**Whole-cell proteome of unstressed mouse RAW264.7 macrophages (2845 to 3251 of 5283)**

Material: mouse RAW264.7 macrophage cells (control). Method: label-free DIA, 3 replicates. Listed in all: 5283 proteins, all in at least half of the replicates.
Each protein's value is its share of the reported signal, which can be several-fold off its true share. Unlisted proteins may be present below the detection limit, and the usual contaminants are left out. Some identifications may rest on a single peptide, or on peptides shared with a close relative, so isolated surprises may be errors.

2845. Tubal3, Tubulin alpha chain-like 3 — 33 ppm
2846. Foxk1, Forkhead box protein K1 — 33 ppm
2847. Neu1, Sialidase-1 — 33 ppm
2848. Nt5dc1, 5'-nucleotidase domain-containing protein 1 — 33 ppm
2849. Tspan31, Tetraspanin-31 — 33 ppm
2850. Ipo11, Importin-11 — 33 ppm
2851. Aip, AH receptor-interacting protein — 33 ppm
2852. Polr2d, DNA-directed RNA polymerase II subunit RPB4 — 33 ppm
2853. Tbc1d17, TBC1 domain family member 17 — 33 ppm
2854. Ca5b, Carbonic anhydrase 5B, mitochondrial — 33 ppm
2855. Chlsn, Cholesin — 33 ppm
2856. Supv3l1, ATP-dependent RNA helicase SUPV3L1, mitochondrial — 33 ppm
2857. Tk1, Thymidine kinase, cytosolic — 33 ppm
2858. Adam10, Disintegrin and metalloproteinase domain-containing protein 10 — 33 ppm
2859. Kank2, KN motif and ankyrin repeat domain-containing protein 2 — 33 ppm
2860. Ube2g2, Ubiquitin-conjugating enzyme E2 G2 — 33 ppm
2861. Mrpl40, Large ribosomal subunit protein mL40 — 33 ppm
2862. Pole3, DNA polymerase epsilon subunit 3 — 33 ppm
2863. Fuca1, Tissue alpha-L-fucosidase — 33 ppm
2864. Kdm1a, Lysine-specific histone demethylase 1A — 33 ppm
2865. Ngdn, Neuroguidin — 33 ppm
2866. Dctpp1, dCTP pyrophosphatase 1 — 33 ppm
2867. Mrpl44, Large ribosomal subunit protein mL44 — 33 ppm
2868. Mov10, Putative helicase MOV-10 — 33 ppm
2869. Ppp6c, Serine/threonine-protein phosphatase 6 catalytic subunit — 33 ppm
2870. Cth, Cystathionine gamma-lyase — 33 ppm
2871. Fam3a, Protein FAM3A — 33 ppm
2872. Prxl2a, Peroxiredoxin-like 2A — 33 ppm
2873. Pym1, Partner of Y14 and mago — 33 ppm
2874. Hbs1l, HBS1-like protein — 33 ppm
2875. Ppp3cb, Serine/threonine-protein phosphatase 2B catalytic subunit beta isoform — 33 ppm
2876. Xpnpep3, Xaa-Pro aminopeptidase 3 — 33 ppm
2877. Bacc1, BPTF-associated chromatin complex component 1 — 33 ppm
2878. Inf2, Inverted formin-2 — 33 ppm
2879. Eif1a, Eukaryotic translation initiation factor 1A — 33 ppm
2880. Q8VE95, UPF0598 protein C8orf82 homolog — 33 ppm
2881. Wdr11, WD repeat-containing protein 11 — 33 ppm
2882. Arhgap30, Rho GTPase-activating protein 30 — 33 ppm
2883. Adprs, ADP-ribosylhydrolase ARH3 — 33 ppm
2884. Clybl, Citramalyl-CoA lyase, mitochondrial — 33 ppm
2885. Dus3l, tRNA-dihydrouridine(47) synthase [NAD(P)(+)]-like — 33 ppm
2886. Clpb, Mitochondrial disaggregase — 33 ppm
2887. Mndal, Myeloid cell nuclear differentiation antigen-like protein — 32 ppm
2888. Pc, Pyruvate carboxylase, mitochondrial — 32 ppm
2889. Mrpl14, Large ribosomal subunit protein uL14m — 32 ppm
2890. Snx17, Sorting nexin-17 — 32 ppm
2891. Stxbp3, Syntaxin-binding protein 3 — 32 ppm
2892. Rpusd4, Pseudouridylate synthase RPUSD4, mitochondrial — 32 ppm
2893. Wtap, Pre-mRNA-splicing regulator WTAP — 32 ppm
2894. Anapc1, Anaphase-promoting complex subunit 1 — 32 ppm
2895. Rrp8, Ribosomal RNA-processing protein 8 — 32 ppm
2896. Selenof, Selenoprotein F — 32 ppm
2897. Nae1, NEDD8-activating enzyme E1 regulatory subunit — 32 ppm
2898. Tap2, Antigen peptide transporter 2 — 32 ppm
2899. Naxd, ATP-dependent (S)-NAD(P)H-hydrate dehydratase — 32 ppm
2900. Man2c1, Alpha-mannosidase 2C1 — 32 ppm
2901. Ddx51, ATP-dependent RNA helicase DDX51 — 32 ppm
2902. Mcmbp, Mini-chromosome maintenance complex-binding protein — 32 ppm
2903. Rexo4, RNA exonuclease 4 — 32 ppm
2904. Hacd2, Very-long-chain (3R)-3-hydroxyacyl-CoA dehydratase 2 — 32 ppm
2905. Crk, Adapter molecule crk — 32 ppm
2906. Acox1, Peroxisomal acyl-coenzyme A oxidase 1 — 32 ppm
2907. Steap3, Metalloreductase STEAP3 — 32 ppm
2908. Cyp20a1, Cytochrome P450 20A1 — 32 ppm
2909. Mrpl49, Large ribosomal subunit protein mL49 — 32 ppm
2910. Mpi, Mannose-6-phosphate isomerase — 32 ppm
2911. Strn3, Striatin-3 — 32 ppm
2912. Aak1, AP2-associated protein kinase 1 — 32 ppm
2913. Brd2, Bromodomain-containing protein 2 — 32 ppm
2914. Jmjd6, Bifunctional arginine demethylase and lysyl-hydroxylase JMJD6 — 32 ppm
2915. Gnpnat1, Glucosamine 6-phosphate N-acetyltransferase — 32 ppm
2916. Rabggtb, Geranylgeranyl transferase type-2 subunit beta — 32 ppm
2917. Mettl13, eEF1A lysine and N-terminal methyltransferase — 32 ppm
2918. Psmf1, Proteasome inhibitor PI31 subunit — 32 ppm
2919. Dnmt3a, DNA (cytosine-5)-methyltransferase 3A — 32 ppm
2920. Brcc3, Lys-63-specific deubiquitinase BRCC36 — 32 ppm
2921. Pxn, Paxillin — 32 ppm
2922. Ate1, Arginyl-tRNA--protein transferase 1 — 32 ppm
2923. Arrb1, Beta-arrestin-1 — 32 ppm
2924. Pex14, Peroxisomal membrane protein PEX14 — 32 ppm
2925. Usp45, Ubiquitin carboxyl-terminal hydrolase 45 — 32 ppm
2926. Mrps15, Small ribosomal subunit protein uS15m — 32 ppm
2927. Ccdc124, Coiled-coil domain-containing protein 124 — 32 ppm
2928. Slc25a20, Mitochondrial carnitine/acylcarnitine carrier protein — 32 ppm
2929. Anapc5, Anaphase-promoting complex subunit 5 — 32 ppm
2930. Ipo8, Importin-8 — 32 ppm
2931. Scarb2, Lysosome membrane protein 2 — 32 ppm
2932. Tmem87a, Transmembrane protein 87A — 32 ppm
2933. Keap1, Kelch-like ECH-associated protein 1 — 32 ppm
2934. Grwd1, Glutamate-rich WD repeat-containing protein 1 — 32 ppm
2935. Alkbh5, RNA demethylase ALKBH5 — 32 ppm
2936. Xpo4, Exportin-4 — 32 ppm
2937. Aup1, Lipid droplet-regulating VLDL assembly factor AUP1 — 31 ppm
2938. Stau1, Double-stranded RNA-binding protein Staufen homolog 1 — 31 ppm
2939. Rbm27, RNA-binding protein 27 — 31 ppm
2940. Sun2, SUN domain-containing protein 2 — 31 ppm
2941. Def6, Differentially expressed in FDCP 6 — 31 ppm
2942. Ddx50, ATP-dependent RNA helicase DDX50 — 31 ppm
2943. Fdx2, Ferredoxin-2, mitochondrial — 31 ppm
2944. Acad10, Acyl-CoA dehydrogenase family member 10 — 31 ppm
2945. Fnta, Protein farnesyltransferase/geranylgeranyltransferase type-1 subunit alpha — 31 ppm
2946. Mrps31, Small ribosomal subunit protein mS31 — 31 ppm
2947. Mtco1, Cytochrome c oxidase subunit 1 — 31 ppm
2948. Tmem50a, Transmembrane protein 50A — 31 ppm
2949. Ptges2, Prostaglandin E synthase 2 — 31 ppm
2950. Cd2ap, CD2-associated protein — 31 ppm
2951. Scfd2, Sec1 family domain-containing protein 2 — 31 ppm
2952. Nfkb2, Nuclear factor NF-kappa-B p100 subunit — 31 ppm
2953. Pef1, Peflin — 31 ppm
2954. Ubr5, E3 ubiquitin-protein ligase UBR5 — 31 ppm
2955. Prkar2a, cAMP-dependent protein kinase type II-alpha regulatory subunit — 31 ppm
2956. Pcyox1, Prenylcysteine oxidase 1 — 31 ppm
2957. Xrcc1, DNA repair protein XRCC1 — 31 ppm
2958. Kif2c, Kinesin-like protein KIF2C — 31 ppm
2959. Trappc2l, Trafficking protein particle complex subunit 2-like protein — 31 ppm
2960. Hook3, Protein Hook homolog 3 — 31 ppm
2961. Mettl1, tRNA (guanine-N(7)-)-methyltransferase — 31 ppm
2962. Idua, Alpha-L-iduronidase — 31 ppm
2963. Rbm26, RNA-binding protein 26 — 31 ppm
2964. Rab3d, Ras-related protein Rab-3D — 31 ppm
2965. Ubqln1, Ubiquilin-1 — 31 ppm
2966. Pds5b, Sister chromatid cohesion protein PDS5 homolog B — 31 ppm
2967. Zeb2, Zinc finger E-box-binding homeobox 2 — 31 ppm
2968. Fto, Alpha-ketoglutarate-dependent dioxygenase FTO — 31 ppm
2969. Cdk19/Cdk8, Cyclin-dependent kinase 19 — 31 ppm
2970. Kiaa2013, Uncharacterized protein KIAA2013 — 31 ppm
2971. Ripk1, Receptor-interacting serine/threonine-protein kinase 1 — 31 ppm
2972. Nadk2, NAD kinase 2, mitochondrial — 31 ppm
2973. Tmem30a, Cell cycle control protein 50A — 31 ppm
2974. Rabl6, Rab-like protein 6 — 31 ppm
2975. Mrps12, Small ribosomal subunit protein uS12m — 31 ppm
2976. Dhrs4, Dehydrogenase/reductase SDR family member 4 — 30 ppm
2977. Tprkb, EKC/KEOPS complex subunit Tprkb — 30 ppm
2978. Shfl, Shiftless antiviral inhibitor of ribosomal frameshifting protein homolog — 30 ppm
2979. Arln, Sarcoplasmic/endoplasmic reticulum calcium ATPase regulator ARLN — 30 ppm
2980. Npl, N-acetylneuraminate lyase — 30 ppm
2981. Septin6, Septin-6 — 30 ppm
2982. Ncoa5, Nuclear receptor coactivator 5 — 30 ppm
2983. Mroh1, Maestro heat-like repeat-containing protein family member 1 — 30 ppm
2984. Ptgr2, Prostaglandin reductase 2 — 30 ppm
2985. Hgsnat, Heparan-alpha-glucosaminide N-acetyltransferase — 30 ppm
2986. Cyth1, Cytohesin-1 — 30 ppm
2987. Stard3nl, STARD3 N-terminal-like protein — 30 ppm
2988. Mrpl10, Large ribosomal subunit protein uL10m — 30 ppm
2989. Rida, 2-iminobutanoate/2-iminopropanoate deaminase — 30 ppm
2990. Dnajc24, DnaJ homolog subfamily C member 24 — 30 ppm
2991. Mpc1, Mitochondrial pyruvate carrier 1 — 30 ppm
2992. Dcakd, Dephospho-CoA kinase domain-containing protein — 30 ppm
2993. Zbtb8os, Protein archease — 30 ppm
2994. Noc4l, Nucleolar complex protein 4 homolog — 30 ppm
2995. Acot8, Acyl-coenzyme A thioesterase 8 — 30 ppm
2996. Polr2h, DNA-directed RNA polymerases I, II, and III subunit RPABC3 — 30 ppm
2997. Phf11, PHD finger protein 11 — 30 ppm
2998. Dph7, Diphthine methyltransferase — 30 ppm
2999. Chaf1a, Chromatin assembly factor 1 subunit A — 30 ppm
3000. Tbc1d23, TBC1 domain family member 23 — 30 ppm
3001. Ints11, Integrator complex subunit 11 — 30 ppm
3002. Sptan1, Spectrin alpha chain, non-erythrocytic 1 — 30 ppm
3003. Ap3m2, AP-3 complex subunit mu-2 — 30 ppm
3004. Bcl10, B-cell lymphoma/leukemia 10 — 30 ppm
3005. Naa30, N-alpha-acetyltransferase 30 — 30 ppm
3006. Gnl2, Nucleolar GTP-binding protein 2 — 30 ppm
3007. Htatsf1, 17S U2 SnRNP complex component HTATSF1 — 30 ppm
3008. Cdan1, Codanin-1 — 30 ppm
3009. Engase, Cytosolic endo-beta-N-acetylglucosaminidase — 30 ppm
3010. Ppp6r2, Serine/threonine-protein phosphatase 6 regulatory subunit 2 — 30 ppm
3011. Mob4, MOB-like protein phocein — 30 ppm
3012. Sh3pxd2b, SH3 and PX domain-containing protein 2B — 30 ppm
3013. Cul4b, Cullin-4B — 30 ppm
3014. Dennd4c, DENN domain-containing protein 4C — 30 ppm
3015. Scrn2, Secernin-2 — 30 ppm
3016. Snrpb2, U2 small nuclear ribonucleoprotein B'' — 30 ppm
3017. Surf1, Surfeit locus protein 1 — 30 ppm
3018. Mrrf, Ribosome-recycling factor, mitochondrial — 30 ppm
3019. Arfip2, Arfaptin-2 — 30 ppm
3020. Rbms1, RNA-binding motif, single-stranded-interacting protein 1 — 30 ppm
3021. Spast, Spastin — 30 ppm
3022. Hdac3, Histone deacetylase 3 — 30 ppm
3023. Vps51, Vacuolar protein sorting-associated protein 51 homolog — 30 ppm
3024. Vps4a, Vacuolar protein sorting-associated protein 4A — 30 ppm
3025. Renbp, N-acylglucosamine 2-epimerase — 30 ppm
3026. Map3k2, Mitogen-activated protein kinase kinase kinase 2 — 29 ppm
3027. Ppp2r1b, Serine/threonine-protein phosphatase 2A 65 kDa regulatory subunit A beta isoform — 29 ppm
3028. Pold3, DNA polymerase delta subunit 3 — 29 ppm
3029. Wdr37, WD repeat-containing protein 37 — 29 ppm
3030. Toe1, Target of EGR1 protein 1 — 29 ppm
3031. Polr3f, DNA-directed RNA polymerase III subunit RPC6 — 29 ppm
3032. Dnajc19, Mitochondrial import inner membrane translocase subunit TIM14 — 29 ppm
3033. Pik3c2g, Phosphatidylinositol 3-kinase C2 domain-containing subunit gamma — 29 ppm
3034. Trmt1l, tRNA (guanine(27)-N(2))-dimethyltransferase — 29 ppm
3035. Champ1, Chromosome alignment-maintaining phosphoprotein 1 — 29 ppm
3036. Hmbs, Porphobilinogen deaminase — 29 ppm
3037. Ctu2, Cytoplasmic tRNA 2-thiolation protein 2 — 29 ppm
3038. Ubash3b, Ubiquitin-associated and SH3 domain-containing protein B — 29 ppm
3039. Spred1, Sprouty-related, EVH1 domain-containing protein 1 — 29 ppm
3040. Ddx10, Probable ATP-dependent RNA helicase DDX10 — 29 ppm
3041. Rigi, Antiviral innate immune response receptor RIG-I — 29 ppm
3042. Tmem123, Porimin — 29 ppm
3043. Ints12, Integrator complex subunit 12 — 29 ppm
3044. Dok2, Docking protein 2 — 29 ppm
3045. Stk38, Serine/threonine-protein kinase 38 — 29 ppm
3046. Npc1, NPC intracellular cholesterol transporter 1 — 29 ppm
3047. Jagn1, Protein jagunal homolog 1 — 29 ppm
3048. Rab34, Ras-related protein Rab-34 — 29 ppm
3049. Tprg1l, Tumor protein p63-regulated gene 1-like protein — 29 ppm
3050. Agfg1, Arf-GAP domain and FG repeat-containing protein 1 — 29 ppm
3051. Gtf3c1, General transcription factor 3C polypeptide 1 — 29 ppm
3052. Mafg, Transcription factor MafG — 29 ppm
3053. Aim2, Interferon-inducible protein AIM2 — 29 ppm
3054. Mrps14, Small ribosomal subunit protein uS14m — 29 ppm
3055. Cops5, COP9 signalosome complex subunit 5 — 29 ppm
3056. Yrdc, Threonylcarbamoyl-AMP synthase — 29 ppm
3057. Golm1, Golgi membrane protein 1 — 29 ppm
3058. Mtmr9, Myotubularin-related protein 9 — 29 ppm
3059. Polr2c, DNA-directed RNA polymerase II subunit RPB3 — 29 ppm
3060. Tsnax, Translin-associated protein X — 29 ppm
3061. Mcu, Calcium uniporter protein, mitochondrial — 29 ppm
3062. Aspscr1, Tether containing UBX domain for GLUT4 — 29 ppm
3063. Necap1, Adaptin ear-binding coat-associated protein 1 — 29 ppm
3064. Lipa, Lysosomal acid lipase/cholesteryl ester hydrolase — 29 ppm
3065. Csnk1e, Casein kinase I isoform epsilon — 29 ppm
3066. Araf, Serine/threonine-protein kinase A-Raf — 29 ppm
3067. Tsc22d4, TSC22 domain family protein 4 — 29 ppm
3068. Rhot2, Mitochondrial Rho GTPase 2 — 29 ppm
3069. Akap10, A-kinase anchor protein 10, mitochondrial — 29 ppm
3070. Ndufaf1, Complex I intermediate-associated protein 30, mitochondrial — 29 ppm
3071. Ube2a, Ubiquitin-conjugating enzyme E2 A — 29 ppm
3072. Gpaa1, GPI-anchor transamidase component GPAA1 — 29 ppm
3073. Nudt16, U8 snoRNA-decapping enzyme — 29 ppm
3074. Sirt2, NAD-dependent protein deacetylase sirtuin-2 — 29 ppm
3075. Uqcc2, Ubiquinol-cytochrome c reductase complex assembly factor 2 — 28 ppm
3076. Stim2, Stromal interaction molecule 2 — 28 ppm
3077. Cdkn2aipnl, CDKN2AIP N-terminal-like protein — 28 ppm
3078. Xrcc5, X-ray repair cross-complementing protein 5 — 28 ppm
3079. Stard3, StAR-related lipid transfer protein 3 — 28 ppm
3080. Elp2, Elongator complex protein 2 — 28 ppm
3081. Chkb, Choline/ethanolamine kinase — 28 ppm
3082. Sel1l, Protein sel-1 homolog 1 — 28 ppm
3083. Hax1, HCLS1-associated protein X-1 — 28 ppm
3084. Nme3, Nucleoside diphosphate kinase 3 — 28 ppm
3085. Togaram1, TOG array regulator of axonemal microtubules protein 1 — 28 ppm
3086. Gipc1, PDZ domain-containing protein GIPC1 — 28 ppm
3087. Rdh11, Retinol dehydrogenase 11 — 28 ppm
3088. Poglut1, Protein O-glucosyltransferase 1 — 28 ppm
3089. Ugdh, UDP-glucose 6-dehydrogenase — 28 ppm
3090. Ncapd3, Condensin-2 complex subunit D3 — 28 ppm
3091. Spats2, Spermatogenesis-associated serine-rich protein 2 — 28 ppm
3092. Nek7, Serine/threonine-protein kinase Nek7 — 28 ppm
3093. Gpn1, GPN-loop GTPase 1 — 28 ppm
3094. Evi2b, Protein EVI2B — 28 ppm
3095. Cdk2ap1, Cyclin-dependent kinase 2-associated protein 1 — 28 ppm
3096. Urod, Uroporphyrinogen decarboxylase — 28 ppm
3097. Wdr4, tRNA (guanine-N(7)-)-methyltransferase non-catalytic subunit WDR4 — 28 ppm
3098. Lancl2, LanC-like protein 2 — 28 ppm
3099. Eif2ak2, Interferon-induced, double-stranded RNA-activated protein kinase — 28 ppm
3100. Nop10, H/ACA ribonucleoprotein complex subunit 3 — 28 ppm
3101. Rbck1, RanBP-type and C3HC4-type zinc finger-containing protein 1 — 28 ppm
3102. Fam98a, Protein FAM98A — 28 ppm
3103. Ccdc93, Coiled-coil domain-containing protein 93 — 28 ppm
3104. Plekhf1, Pleckstrin homology domain-containing family F member 1 — 28 ppm
3105. Ankzf1, tRNA endonuclease ANKZF1 — 28 ppm
3106. Eif2d, Eukaryotic translation initiation factor 2D — 28 ppm
3107. Cast, Calpastatin — 28 ppm
3108. Pom121, Nuclear envelope pore membrane protein POM 121 — 28 ppm
3109. Tbl1xr1, F-box-like/WD repeat-containing protein TBL1XR1 — 28 ppm
3110. Cchcr1, Coiled-coil alpha-helical rod protein 1 — 28 ppm
3111. Ecsit, Evolutionarily conserved signaling intermediate in Toll pathway, mitochondrial — 28 ppm
3112. Pde6d, Retinal rod rhodopsin-sensitive cGMP 3',5'-cyclic phosphodiesterase subunit delta — 28 ppm
3113. Selenot, Thioredoxin reductase-like selenoprotein T — 28 ppm
3114. Clcc1, Chloride channel CLIC-like protein 1 — 28 ppm
3115. Dis3l2, DIS3-like exonuclease 2 — 28 ppm
3116. Phf8, Histone lysine demethylase PHF8 — 28 ppm
3117. Exoc3, Exocyst complex component 3 — 28 ppm
3118. B4galt7, Beta-1,4-galactosyltransferase 7 — 28 ppm
3119. Dcaf7, DDB1- and CUL4-associated factor 7 — 28 ppm
3120. Ythdc2, 3'-5' RNA helicase YTHDC2 — 28 ppm
3121. Lnpk, Endoplasmic reticulum junction formation protein lunapark — 28 ppm
3122. Rpp40, Ribonuclease P protein subunit p40 — 27 ppm
3123. Smap1, Stromal membrane-associated protein 1 — 27 ppm
3124. Eloa, Elongin-A — 27 ppm
3125. Ppfibp1, Liprin-beta-1 — 27 ppm
3126. Syvn1, E3 ubiquitin-protein ligase synoviolin — 27 ppm
3127. Cdc34, Ubiquitin-conjugating enzyme E2 R1 — 27 ppm
3128. Atrx, Transcriptional regulator ATRX — 27 ppm
3129. Yipf3, Protein YIPF3 — 27 ppm
3130. Nhp2, H/ACA ribonucleoprotein complex subunit 2 — 27 ppm
3131. Gpd1, Glycerol-3-phosphate dehydrogenase [NAD(+)], cytoplasmic — 27 ppm
3132. Cmss1, Protein CMSS1 — 27 ppm
3133. Rcn1, Reticulocalbin-1 — 27 ppm
3134. Stk38l, Serine/threonine-protein kinase 38-like — 27 ppm
3135. Odr4, Protein odr-4 homolog — 27 ppm
3136. Auh, Methylglutaconyl-CoA hydratase, mitochondrial — 27 ppm
3137. Gtf3c4, General transcription factor 3C polypeptide 4 — 27 ppm
3138. Aurkaip1, Small ribosomal subunit protein mS38 — 27 ppm
3139. Ptpn12, Tyrosine-protein phosphatase non-receptor type 12 — 27 ppm
3140. Sympk, Symplekin — 27 ppm
3141. Exosc3, Exosome complex component RRP40 — 27 ppm
3142. Cops7b, COP9 signalosome complex subunit 7b — 27 ppm
3143. Polr2g, DNA-directed RNA polymerase II subunit RPB7 — 27 ppm
3144. Kif15, Kinesin-like protein KIF15 — 27 ppm
3145. Gigyf2, GRB10-interacting GYF protein 2 — 27 ppm
3146. Ciao2a, Cytosolic iron-sulfur assembly component 2A — 27 ppm
3147. Thg1l, Probable tRNA(His) guanylyltransferase — 27 ppm
3148. Cep55, Centrosomal protein of 55 kDa — 27 ppm
3149. Erbin, Erbin — 27 ppm
3150. Tor3a, Torsin-3A — 27 ppm
3151. Tlr7, Toll-like receptor 7 — 27 ppm
3152. Ints10, Integrator complex subunit 10 — 27 ppm
3153. Gins4, DNA replication complex GINS protein SLD5 — 27 ppm
3154. Acbd5, Acyl-CoA-binding domain-containing protein 5 — 27 ppm
3155. Fxyd5, FXYD domain-containing ion transport regulator 5 — 27 ppm
3156. Tmem14c, Transmembrane protein 14C — 27 ppm
3157. Cdc40, Pre-mRNA-processing factor 17 — 27 ppm
3158. Rap2b, Ras-related protein Rap-2b — 27 ppm
3159. Ahctf1, Protein ELYS — 27 ppm
3160. Daxx, Death domain-associated protein 6 — 27 ppm
3161. Mcrip1, Mapk-regulated corepressor-interacting protein 1 — 27 ppm
3162. Clp1, Polyribonucleotide 5'-hydroxyl-kinase Clp1 — 27 ppm
3163. Lipe, Hormone-sensitive lipase — 27 ppm
3164. Serinc3, Serine incorporator 3 — 27 ppm
3165. Nup58, Nucleoporin p58/p45 — 27 ppm
3166. L2hgdh, L-2-hydroxyglutarate dehydrogenase, mitochondrial — 27 ppm
3167. Scyl1, N-terminal kinase-like protein — 27 ppm
3168. Mrm3, rRNA methyltransferase 3, mitochondrial — 27 ppm
3169. Aifm2, Ferroptosis suppressor protein 1 — 27 ppm
3170. Hectd1, E3 ubiquitin-protein ligase HECTD1 — 27 ppm
3171. Babam1, BRISC and BRCA1-A complex member 1 — 27 ppm
3172. Nipbl, Nipped-B-like protein — 27 ppm
3173. Nisch, Nischarin — 27 ppm
3174. Armc8, Armadillo repeat-containing protein 8 — 27 ppm
3175. Zc3h13, Zinc finger CCCH domain-containing protein 13 — 27 ppm
3176. Zc3h18, Zinc finger CCCH domain-containing protein 18 — 27 ppm
3177. Ppip5k2, Inositol hexakisphosphate and diphosphoinositol-pentakisphosphate kinase 2 — 27 ppm
3178. Txndc9, Thioredoxin domain-containing protein 9 — 27 ppm
3179. Skic2, Superkiller complex protein 2 — 27 ppm
3180. Cbr3, Carbonyl reductase [NADPH] 3 — 27 ppm
3181. Trmt61a, tRNA (adenine(58)-N(1))-methyltransferase catalytic subunit TRMT61A — 27 ppm
3182. Mad2l1, Mitotic spindle assembly checkpoint protein MAD2A — 27 ppm
3183. Gnl3l, Guanine nucleotide-binding protein-like 3-like protein — 27 ppm
3184. Ndufaf2, NADH dehydrogenase [ubiquinone] 1 alpha subcomplex assembly factor 2 — 27 ppm
3185. Slc9a1, Sodium/hydrogen exchanger 1 — 27 ppm
3186. Dlgap4, Disks large-associated protein 4 — 27 ppm
3187. Malsu1, Mitochondrial assembly of ribosomal large subunit protein 1 — 27 ppm
3188. Mphosph10, U3 small nucleolar ribonucleoprotein protein MPP10 — 27 ppm
3189. Bckdk, Branched-chain alpha-ketoacid dehydrogenase kinase — 27 ppm
3190. Rasa3, Ras GTPase-activating protein 3 — 27 ppm
3191. Msi2, RNA-binding protein Musashi homolog 2 — 27 ppm
3192. Tbc1d22a, TBC1 domain family member 22A — 27 ppm
3193. Ctc1, CST complex subunit CTC1 — 27 ppm
3194. Ccdc86, Coiled-coil domain-containing protein 86 — 27 ppm
3195. Ccnk, Cyclin-K — 27 ppm
3196. Slirp, SRA stem-loop-interacting RNA-binding protein, mitochondrial — 26 ppm
3197. Pbk, Lymphokine-activated killer T-cell-originated protein kinase — 26 ppm
3198. Ccdc134, Coiled-coil domain-containing protein 134 — 26 ppm
3199. Vti1a, Vesicle transport through interaction with t-SNAREs homolog 1A — 26 ppm
3200. Crtc2, CREB-regulated transcription coactivator 2 — 26 ppm
3201. Ppp1r11, E3 ubiquitin-protein ligase PPP1R11 — 26 ppm
3202. Casp6, Caspase-6 — 26 ppm
3203. Galc, Galactocerebrosidase — 26 ppm
3204. Psme3ip1, PSME3-interacting protein — 26 ppm
3205. Rbm19, Probable RNA-binding protein 19 — 26 ppm
3206. Cwc22, Pre-mRNA-splicing factor CWC22 homolog — 26 ppm
3207. Gbf1, Golgi-specific brefeldin A-resistance guanine nucleotide exchange factor 1 — 26 ppm
3208. Agpat1, 1-acyl-sn-glycerol-3-phosphate acyltransferase alpha — 26 ppm
3209. Ints4, Integrator complex subunit 4 — 26 ppm
3210. Myo18a, Unconventional myosin-XVIIIa — 26 ppm
3211. Gosr2, Golgi SNAP receptor complex member 2 — 26 ppm
3212. Ago2, Protein argonaute-2 — 26 ppm
3213. Rsl24d1, Probable ribosome biogenesis protein RLP24 — 26 ppm
3214. Nfatc1, Nuclear factor of activated T-cells, cytoplasmic 1 — 26 ppm
3215. Tmem263, Transmembrane protein 263 — 26 ppm
3216. Pigc, Phosphatidylinositol N-acetylglucosaminyltransferase subunit C — 26 ppm
3217. Atpaf2, ATP synthase mitochondrial F1 complex assembly factor 2 — 26 ppm
3218. Chchd6, MICOS complex subunit Mic25 — 26 ppm
3219. Vps52, Vacuolar protein sorting-associated protein 52 homolog — 26 ppm
3220. Vwa8, von Willebrand factor A domain-containing protein 8 — 26 ppm
3221. Mtss1, Protein MTSS 1 — 26 ppm
3222. Eci2, Enoyl-CoA delta isomerase 2 — 26 ppm
3223. Nqo2, Ribosyldihydronicotinamide dehydrogenase [quinone] — 26 ppm
3224. Mgat2, Alpha-1,6-mannosyl-glycoprotein 2-beta-N-acetylglucosaminyltransferase — 26 ppm
3225. Ik, Protein Red — 26 ppm
3226. Klc4, Kinesin light chain 4 — 26 ppm
3227. Marcksl1, MARCKS-related protein — 26 ppm
3228. Creld1, Protein disulfide isomerase Creld1 — 26 ppm
3229. Fbxl8, F-box/LRR-repeat protein 8 — 26 ppm
3230. Pofut1, GDP-fucose protein O-fucosyltransferase 1 — 26 ppm
3231. Isg20l2, Interferon-stimulated 20 kDa exonuclease-like 2 — 26 ppm
3232. Tdrkh, Tudor and KH domain-containing protein — 26 ppm
3233. Lmf1, Lipase maturation factor 1 — 26 ppm
3234. Polr1e, DNA-directed RNA polymerase I subunit RPA49 — 26 ppm
3235. Tubgcp3, Gamma-tubulin complex component 3 — 26 ppm
3236. Nfyc, Nuclear transcription factor Y subunit gamma — 26 ppm
3237. Nufip2, FMR1-interacting protein NUFIP2 — 26 ppm
3238. Cox20, Cytochrome c oxidase assembly protein COX20, mitochondrial — 26 ppm
3239. Rrp7a, Ribosomal RNA-processing protein 7 homolog A — 26 ppm
3240. Ctdp1, RNA polymerase II subunit A C-terminal domain phosphatase — 26 ppm
3241. Trmt10c, tRNA methyltransferase 10 homolog C — 25 ppm
3242. Cenpa, Histone H3-like centromeric protein A — 25 ppm
3243. Gins1, DNA replication complex GINS protein PSF1 — 25 ppm
3244. Baz1a, Bromodomain adjacent to zinc finger domain protein 1A — 25 ppm
3245. Klrg2, Killer cell lectin-like receptor subfamily G member 2 — 25 ppm
3246. Slc39a11, Zinc transporter ZIP11 — 25 ppm
3247. Pik3cg, Phosphatidylinositol 4,5-bisphosphate 3-kinase catalytic subunit gamma isoform — 25 ppm
3248. Ech1, Delta(3,5)-Delta(2,4)-dienoyl-CoA isomerase, mitochondrial — 25 ppm
3249. Gga3, ADP-ribosylation factor-binding protein GGA3 — 25 ppm
3250. Adam15, Disintegrin and metalloproteinase domain-containing protein 15 — 25 ppm
3251. Ero1b, ERO1-like protein beta — 25 ppm